== PC O-17:0_18:1 ==

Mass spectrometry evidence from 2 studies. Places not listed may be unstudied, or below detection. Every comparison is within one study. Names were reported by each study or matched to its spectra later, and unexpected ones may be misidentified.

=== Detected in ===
• HEK293 cells (Homo sapiens)	1 study
• CD8+ T cells (Mus musculus)	1 study

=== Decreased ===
• phosphoethanolamine (1 day) vs control medium — activated OT-I CD8+ T cells from mice expanded in culture — 3.4× (n=5)
• phosphoethanolamine (3 days) vs control medium — activated OT-I CD8+ T cells from mice expanded in culture — 5.9× (n=5)
• phosphoethanolamine (5 days) vs control medium — activated OT-I CD8+ T cells from mice expanded in culture — 6.3× (n=5)